== I79_005970, HIV Tat-specific factor 1-like, Cricetulus griseus [G3H6K5] ==

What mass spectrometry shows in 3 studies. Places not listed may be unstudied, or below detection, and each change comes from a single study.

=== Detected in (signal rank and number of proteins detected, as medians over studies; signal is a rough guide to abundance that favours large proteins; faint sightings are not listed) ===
• CHO-K1 cells	rank 1400 of 4400 (3 studies, 1200 to 1800)
• CHO-K1GS cells	rank 2500 of 4700 (1 study)

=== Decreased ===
• stationary phase (168 h) vs exponential growth phase (96 h) — non-antibody-producing CHO-K1GS cells grown in shake-flask culture — 1.5x (n=4)